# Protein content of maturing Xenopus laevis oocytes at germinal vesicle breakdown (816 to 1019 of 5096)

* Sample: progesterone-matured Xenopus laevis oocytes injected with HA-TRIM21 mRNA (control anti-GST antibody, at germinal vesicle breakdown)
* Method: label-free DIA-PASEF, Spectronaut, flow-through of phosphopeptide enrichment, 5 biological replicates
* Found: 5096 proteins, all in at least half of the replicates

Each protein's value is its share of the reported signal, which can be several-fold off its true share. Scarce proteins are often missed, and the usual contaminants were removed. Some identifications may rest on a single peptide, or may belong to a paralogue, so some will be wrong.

26S proteasome non-ATPase regulatory subunit 8 (XELAEV_18042561mg) [A0A974H652]: 0.02%; phosphoribosylformylglycinamidine synthase (pfas.S) [A0A1L8ERG1]: 0.02%; Importin subunit alpha (kpna6.L) [A0A8J0UF40]: 0.02%; aldehyde oxidase (aox1.L) [A0A8J0TV29]: 0.02%; FACT complex subunit (supt16h.L) [A0A1L8HZH1]: 0.02%; Glutaryl-CoA dehydrogenase, mitochondrial (gcdh.L) [A0A974DFC9]: 0.02%; Myristoylated alanine-rich C-kinase substrate (marcks.L) [A0A1L8G8S4]: 0.02%; Thioredoxin domain-containing protein (XELAEV_18036863mg) [A0A974CBB4]: 0.02%; Nucleosome assembly protein 1-like 4 isoform X2 (nap1l4.S) [A0A1L8GEE7]: 0.02%; U6 snRNA-associated Sm-like protein LSm8 (lsm8.L) [A0A1L8GYV5]: 0.02%; Pyruvate carboxylase (pc.1.L) [A0A974D4L2]: 0.02%; F-actin-capping protein subunit beta (XELAEV_18037988mg) [A0A974CD71]: 0.02%; Fibrocystin-L (LOC108718598) [A0A8J1KWC4]: 0.02%; Proteasome subunit beta type-4 (psmb4) [P28024]: 0.02%; Glycerol-3-phosphate dehydrogenase (XELAEV_18044345mg) [A0A974BYN9]: 0.02%; F-actin-capping protein subunit alpha (capza1.L) [A0A1L8HF09]: 0.02%; Proteasome activator complex subunit 2 (LOC108714427) [A0A1L8GN61]: 0.02%; Adenylosuccinate synthetase isozyme 2 (adss2) [Q7ZY87]: 0.02%; Glucosidase 2 subunit beta (prkcsh.L) [Q6AZH1]: 0.02%; 60S acidic ribosomal protein P0 (rplp0.S) [A0A974DU82]: 0.02%.
Actin-related protein 2/3 complex subunit 5-C (arpc5-c) [Q641B9]: 0.019%; 26S proteasome regulatory subunit 6B (psmc4.S) [A0A8J1LG38]: 0.019%; Protein arginine N-methyltransferase 1-A (prmt1-a) [Q8AV13]: 0.019%; N-terminal acetyltransferase isoform X1 (naa16.L) [A0A1L8HUJ1]: 0.019%; 2-iminobutanoate/2-iminopropanoate deaminase (rida.S) [A0A1L8FTH3]: 0.019%; Phospholipase B-like (plbd2.L) [A0A1L8HZV9]: 0.019%; Probable ATP-dependent RNA helicase DDX4 (ddx4) [Q91372]: 0.019%; Histone-arginine methyltransferase CARM1 (A0MZ59): 0.019%; dimethylargininase (ddah2.L) [A0A974C7C7]: 0.019%; E1 ubiquitin-activating enzyme (uba1.S) [A0A8J1LKH3]: 0.019%; filamin-B-like (LOC108715054) [A0A8J1KKD2]: 0.019%; Protein disulfide-isomerase A6 (pdia6.S) [A0A974CUI3]: 0.019%; L-lactate dehydrogenase A chain (ldha) [P42120]: 0.019%; Small ribosomal subunit protein uS10 (rps20) [P23403]: 0.019%; Eukaryotic translation initiation factor 3 subunit M (eif3m.L) [A0A1L8GJ07]: 0.019%; Apoptotic protease-activating factor 1 (apaf1.L) [A0A8J1MH22]: 0.019%; 40S ribosomal protein S27 (rps27.L) [A0A1L8EJM5]: 0.019%; 78 kDa glucose-regulated protein (XELAEV_18041802mg) [A0A974C2Q0]: 0.019%; Septin 9 S homeolog isoform X1 (septin9.S) [A0A1L8EMZ3]: 0.019%; ATP-dependent RNA helicase DHX57 (dhx57.L) [A0A1L8G7N6]: 0.019%.
RAB5A, member RAS oncogene family L homeolog (rab5a.L) [Q7ZYB0]: 0.019%; deoxyribose-phosphate aldolase (dera.S) [Q5M957]: 0.019%; Trifunctional enzyme subunit beta, mitochondrial (hadhb.L) [A0A1L8GCR3]: 0.019%; Cytochrome c, somatic A (cycs-a) [Q6GQE4]: 0.019%; Prefoldin subunit 3 (XELAEV_18038786mg) [A0A974H786]: 0.019%; Serine/threonine-protein phosphatase (ppp2ca.S) [A0A1L8GR14]: 0.019%; Xaa-Pro aminopeptidase 1 (XELAEV_18034202mg) [A0A974HAW5]: 0.019%; Neutral alpha-glucosidase AB isoform X3 (ganab.S) [A0A8J0V4F8]: 0.019%; AP complex subunit beta (ap2b1.S) [A0A1L8H815]: 0.019%; Importin subunit alpha (kpna2.S) [A0A974H102]: 0.019%; Alpha-actinin-1 (actn1.S) [A0A8J0TMH9]: 0.019%; threonine--tRNA ligase (LOC108712947) [A0A1L8GT29]: 0.019%; Prosaposin (XELAEV_18034910mg) [A0A974CEU2]: 0.019%; Eukaryotic translation initiation factor 4 gamma 1 isoform X2 (eif4g1.L) [A0A1L8G9T6]: 0.019%; DNA damage-binding protein 1 (ddb1) [Q6P6Z0]: 0.018%; MPN domain-containing protein (XELAEV_18044622mg) [A0A974BUX2]: 0.018%; Ubiquitin carboxyl-terminal hydrolase 7 (usp7.S) [A0A1L8EQ22]: 0.018%; Protein farnesyltransferase/geranylgeranyltransferase type-1 subunit alpha (fnta.S) [A9ULW7]: 0.018%; Serine carboxypeptidase CPVL (cpvl.L) [A0A974CLV2]: 0.018%; Ribose-phosphate pyrophosphokinase 2 (prps2.S) [A0A1L8H8I8]: 0.018%.
inorganic diphosphatase (XELAEV_18009401mg) [A0A974I0I6]: 0.018%; SH3 domain-containing kinase-binding protein 1 isoform X4 (sh3kbp1.S) [A0A8J0UID4]: 0.018%; Dolichyl-diphosphooligosaccharide--protein glycosyltransferase subunit 2 (rpn2.L) [A0A8J0TX90]: 0.018%; Eukaryotic translation initiation factor 3 subunit E-A (eif3e-a) [Q05AY2]: 0.018%; Gypsy retrotransposon integrase-like protein 1 (LOC121394126) [A0A8J1KRZ4]: 0.018%; Protein LSM14 homolog B-A (lsm14b-a) [Q68FI1]: 0.018%; Aminomethyltransferase (XELAEV_18023804mg) [A0A974D5Q8]: 0.018%; Heterogeneous nuclear ribonucleoprotein K (hnrnpk.L) [A0A1L8HYH7]: 0.018%; RANBP2-like and GRIP domain-containing protein 3 isoform X2 (ranbp2.L) [A0A1L8HGL2]: 0.018%; Small ribosomal subunit protein eS27 (rps27) [P47904]: 0.018%; RNA-splicing ligase RtcB homolog (rtcb.L) [Q05AW6]: 0.018%; Perilipin (plin3.S) [A0A974DUE5]: 0.018%; Large ribosomal subunit protein uL16 (rpl10.L) [A0A1L8F5F1]: 0.018%; F-box/WD repeat-containing protein 7 (fbxw7.S) [A0A8J0U7B4]: 0.018%; Uncharacterized protein LOC108712891 isoform X3 (LOC108712891) [A0A1L8HWS5]: 0.018%; Large ribosomal subunit protein eL39 (rpl39.S) [A0A974C3R8]: 0.018%; Cysteine--tRNA ligase, cytoplasmic (cars1) [Q7ZWR2]: 0.018%; Lupus La protein homolog B (ssb-b) [P28049]: 0.018%; 26S proteasome non-ATPase regulatory subunit 9 (psmd9.L) [A0A8J0UD69]: 0.018%; 39S ribosomal protein L12, mitochondrial (mrpl12.L) [A0A974H2P5]: 0.018%.
Eukaryotic translation initiation factor 2 subunit 1 (eif2s1.L) [A0A1L8FB83]: 0.018%; thioredoxin-dependent peroxiredoxin (XELAEV_18025189mg) [A0A974CYZ9]: 0.018%; Ras homolog, mTORC1 binding L homeolog (rheb.L) [Q7ZYE5]: 0.018%; Enoyl reductase (ER) domain-containing protein (XELAEV_18046511mg) [A0A974H0P1]: 0.018%; Band 4.1-like protein 2 isoform X2 (epb41l2.L) [A0A8J1KNH0]: 0.018%; 26S proteasome regulatory subunit 6B (psmc4.L) [Q6PAD3]: 0.018%; dimethylargininase (ddah1.S) [A0A1L8GF45]: 0.018%; 3-hydroxyacyl-CoA dehydrogenase type-2 (hsd17b10.S) [A0A1L8F1N3]: 0.018%; Acetyl-CoA acetyltransferase 2 (XELAEV_18026690mg) [A0A974HJ90]: 0.018%; Hemoglobin subunit beta-2-like (LOC108703093) [A0A1L8EQ32]: 0.018%; Dehydrogenase/reductase SDR family member 6 (bdh2) [Q3KPT7]: 0.018%; Dihydrolipoyllysine-residue succinyltransferase component of 2-oxoglutarate dehydrogenase complex, mitochondrial (dlst.S) [A0A974C2N5]: 0.017%; Developmentally-regulated GTP-binding protein 1 (drg1) [P43690]: 0.017%; Glucosamine-6-phosphate isomerase (gnpda1.L) [A0A1L8GXG6]: 0.017%; Uncharacterized protein LOC121403159 (LOC121403159) [A0A8J1MYN5]: 0.017%; Large ribosomal subunit protein eL42 (rpl36a.L) [A0A8J1LEM9]: 0.017%; Oxaloacetate tautomerase fahd2, mitochondrial (fahd2) [Q6GLT8]: 0.017%; UDP-glucose 6-dehydrogenase (ugdh.L) [A0A1L8HTL0]: 0.017%; Transcription factor BTF3 (LOC108717780) [A0A8J0VBW2]: 0.017%; Eukaryotic translation initiation factor 2A (eif2a.S) [A0A8J0VD90]: 0.017%.
LIM domain containing preferred translocation partner in lipoma L homeolog isoform X1 (lpp.L) [A0A1L8GA84]: 0.017%; NIF3-like protein 1 (nif3l1.S) [A0A1L8ERE3]: 0.017%; 26S proteasome non-ATPase regulatory subunit 6 (XELAEV_18024136mg) [A0A974HQ89]: 0.017%; Nucleolin (ncl) [P20397]: 0.017%; Deoxyuridine 5'-triphosphate nucleotidohydrolase (dut.S) [A0A8J0V087]: 0.017%; Transmembrane protein 205 (tmem205) [Q6GPW4]: 0.017%; Protein FAM107B (fam107b.S) [A0A974HRH3]: 0.017%; Sialidase-1 (neu1.L) [A0A1L8F8G4]: 0.017%; Interleukin-17A (LOC108717503) [A0A1L8G5C3]: 0.017%; Peptidyl-prolyl cis-trans isomerase (XELAEV_18021616mg) [A0A974D9W7]: 0.017%; Catalase (XELAEV_18021919mg) [A0A974HMY4]: 0.017%; Methylcrotonoyl-CoA carboxylase 1 (XELAEV_18029675mg) [A0A974HI02]: 0.017%; Glutathione peroxidase (gpx1.L) [A0A8J0Q3V1]: 0.017%; Peroxisomal 2,4-dienoyl-CoA reductase [(3E)-enoyl-CoA-producing] (decr2.L) [A0A8J0TJC8]: 0.017%; D-isomer specific 2-hydroxyacid dehydrogenase NAD-binding domain-containing protein (XELAEV_18006534mg) [A0A974DZ17]: 0.017%; Protocadherin Fat 3-like isoform X6 (fat3.L) [A0A8J0UHF8]: 0.017%; Protein phosphatase 1G (XELAEV_18030319mg) [A0A974CTJ1]: 0.017%; Prostaglandin reductase 2 (ptgr2.S) [Q5HZQ6]: 0.017%; Tetratricopeptide repeat protein 27 (ttc27.L) [A0A1L8G7S0]: 0.017%; Peptidyl-prolyl cis-trans isomerase (XELAEV_18020744mg) [A0A974DAA2]: 0.017%.
Actin-related protein 2/3 complex subunit 3-A (arpc3-a) [A1DPK7]: 0.016%; EF-hand domain-containing protein (myl9.S) [A0A974BT87]: 0.016%; Beta-hexosaminidase (LOC108705351) [A0A8J1M557]: 0.016%; DNA ligase (lig1.L) [A0A1L8FMV1]: 0.016%; Small nuclear ribonucleoprotein Sm D1 (snrpd1.S) [A0A974CJA1]: 0.016%; Ribose-phosphate pyrophosphokinase 1 (XELAEV_18038528mg) [A0A974C5V7]: 0.016%; Methionine aminopeptidase 2 (METAP2) [A0A974DBE3]: 0.016%; Phenylalanine--tRNA ligase beta subunit (XELAEV_18027786mg) [A0A974HKA7]: 0.016%; Intelectin-3 subunit peptide (A0A1L8FEU3): 0.016%; Cytoplasmic dynein 1 heavy chain 1 (dync1h1.L) [A0A1L8F9X9]: 0.016%; 1,4-alpha-glucan branching enzyme (gbe1.L) [Q6DFJ1]: 0.016%; RNA helicase (mov10.L) [A0A8J0UHI2]: 0.016%; NEDD8-conjugating enzyme Ubc12 (ube2m) [Q6DCZ9]: 0.016%; Ribosomal protein S6 kinase (rps6ka3.S) [A0A8J1MES2]: 0.016%; CAP-Gly domain-containing protein (tbcb.S) [A0A974C470]: 0.016%; Septin-7 (septin7) [Q6GLZ5]: 0.016%; Nucleoporin 62kDa L homeolog isoform X4 (nup62.L) [A0A8J1LEF4]: 0.016%; COP9 signalosome complex subunit 2 (cops2.L) [A0A1L8H0N4]: 0.016%; Proteasome subunit beta (psmb4.S) [A0A1L8F592]: 0.016%; Dihydropteridine reductase (qdpr.L) [A0A974DXI8]: 0.016%.
GTP-binding protein SAR1a (sar1a.L) [A0A8J0T159]: 0.016%; Proteasome subunit beta (psmb5.S) [A0A1L8HPN0]: 0.016%; Insulin-like growth factor 2 mRNA-binding protein 3-A (igf2bp3-a) [O73932]: 0.016%; Ferrochelatase, mitochondrial (fech) [O57478]: 0.016%; Ubiquitin-fold modifier 1 (ufm1.S) [A0A1L8HAE9]: 0.016%; Flap endonuclease 1-A (fen1-a) [P70040]: 0.016%; Mini-chromosome maintenance complex-binding protein (mcmbp) [Q7ZYP6]: 0.016%; Nuclear factor 7, brain-like (trim69.L) [A0A1L8GBN4]: 0.016%; Uroporphyrinogen decarboxylase (XELAEV_18023077mg) [A0A974HNR6]: 0.016%; Uncharacterized protein (XELAEV_18035488mg) [A0A974CG04]: 0.016%; peptidyl-tRNA hydrolase (LOC108715906) [A0A1L8GHW6]: 0.016%; Pyridoxal phosphate homeostasis protein (plpbp.L) [A2VD65]: 0.016%; MGC82503 protein (snx12.L) [Q6GPZ0]: 0.016%; Isocitrate dehydrogenase (idh3g.S) [A0A8J1LKV7]: 0.016%; Calreticulin (calr.S) [Q7ZXY3]: 0.016%; UMP-CMP kinase (cmpk1) [Q7ZX23]: 0.016%; Programmed cell death protein 4 (pdcd4.S) [A0A1L8FDN6]: 0.016%; Methionine aminopeptidase 1 (metap1) [Q7ZWV9]: 0.016%; RNA helicase (XELAEV_18020100mg) [A0A974HQ61]: 0.016%; isoleucine--tRNA ligase (iars1.S) [A0A1L8GH96]: 0.016%.
F-actin-capping protein subunit alpha (capza2.S) [A0A1L8GU89]: 0.016%; AFP-like domain-containing protein (nans.L) [A0A974E197]: 0.016%; Serine hydroxymethyltransferase (shmt2.S) [A0A1L8H9S2]: 0.015%; Proteasome subunit beta (XELAEV_18029019mg) [A0A974CSA5]: 0.015%; Enoyl-CoA hydratase 1, peroxisomal L homeolog isoform X1 (ech1.L) [A0A1L8F918]: 0.015%; Coatomer subunit gamma (copg1.S) [A0A1L8GHR2]: 0.015%; Elongation factor 1-alpha (LOC494720) [Q640D9]: 0.015%; Clathrin heavy chain (cltcl1.S) [A0A1L8HQC0]: 0.015%; protein-arginine deiminase (padi2.L) [A0A8J1LA17]: 0.015%; Keratin 19 L homeolog (krt19.L) [Q6IRP5]: 0.015%; Eukaryotic translation initiation factor 4E (LOC108710984) [A0A8J0UTN9]: 0.015%, seen in 4 of 5; Ubiquitin carboxyl-terminal hydrolase (usp10.S) [A0A1L8GEV4]: 0.015%; Ribonucloprotein (XELAEV_18023497mg) [A0A974D6V0]: 0.015%; Proteasome activator complex subunit 1 (psme1.L) [A0A974E0A5]: 0.015%; ATPase, H+ transporting, lysosomal 31kDa, V1 subunit E1 L homeolog (atp6v1e1.L) [Q7SZ08]: 0.015%; EF-hand domain-containing protein (XELAEV_18044630mg) [A0A974BZ61]: 0.015%; Phosphatidylinositol transfer protein beta isoform (pitpnb.2.L) [A0A8J0UFJ4]: 0.015%; Vacuolar protein sorting-associated protein VTA1 homolog (XELAEV_18028945mg) [A0A974CRA8]: 0.015%; 60S ribosomal protein L29 (rpl29.L) [A0A974D502]: 0.015%; Microtubule-associated protein RP/EB family member 1 (mapre1.S) [A0A974BS46]: 0.015%.
Poly [ADP-ribose] polymerase (parp1.L) [A0A974CVF0]: 0.015%; Cortactin S homeolog isoform X3 (cttn.S) [A0A8J1MZ87]: 0.015%; Putative protein-lysine deacylase ABHD14B (XELAEV_18023862mg) [A0A974D7C8]: 0.015%; Ubiquitin-protein ligase E3A (ube3a.S) [A0A974DI79]: 0.015%; Transforming protein RhoA (rhoa.S) [A0A1L8GHD2]: 0.015%; Non-specific serine/threonine protein kinase (XELAEV_18041789mg) [A0A974H5W3]: 0.015%; PurE domain-containing protein (paics.S) [A0A974DSY7]: 0.015%; Small nuclear ribonucleoprotein F (snrpf) [P62321]: 0.015%; TIA1 cytotoxic granule-associated RNA binding protein L homeolog isoform X1 (tia1.L) [A0A1L8H1F1]: 0.015%; (E3-independent) E2 ubiquitin-conjugating enzyme UBE2O isoform X1 (LOC108701130) [A0A8J1LUY0]: 0.015%; NADPH:adrenodoxin oxidoreductase, mitochondrial (fdxr.S) [A0A1L8EMR0]: 0.015%; Ubiquitin-like protein NEDD8 (XELAEV_18007009mg) [A0A974E0B5]: 0.015%; Myotrophin (mtpn) [Q7T0Q1]: 0.015%; Transforming acidic coiled-coil-containing protein 3 (tacc3) [Q9PTG8]: 0.015%; Carotenoid-cleaving dioxygenase, mitochondrial (bco2.L) [Q6DCS3]: 0.015%; Ku domain-containing protein (XELAEV_18023498mg) [A0A974D704]: 0.015%; Proteasome subunit beta (psmb3.S) [A0A974BSA0]: 0.015%; Alpha-L-fucosidase (fuca1.S) [A0A310TRB4]: 0.014%; Thioesterase domain-containing protein (XELAEV_18033514mg) [A0A974CLP8]: 0.014%; Dynein light chain (XELAEV_18012185mg) [A0A974DPW3]: 0.014%.
MGC85151 protein (txnl1.L) [Q5HZ70]: 0.014%; methylcrotonoyl-CoA carboxylase (XELAEV_18010867mg) [A0A974DX84]: 0.014%; Ubiquitin-like-conjugating enzyme ATG3 (atg3) [Q6GQE7]: 0.014%; Valine--tRNA ligase (vars1.S) [Q5U5C2]: 0.014%.